NCU05069 – FAD dependent oxidoreductase in Neurospora crassa

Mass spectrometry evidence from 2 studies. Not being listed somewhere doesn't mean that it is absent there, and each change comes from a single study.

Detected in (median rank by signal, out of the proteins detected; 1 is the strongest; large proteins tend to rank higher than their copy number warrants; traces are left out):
* conidia: #63 of 3600 (1 study)
* mycelium: #470 of 3600 (1 study)
* cultured cells: #2400 of 3600 (1 study)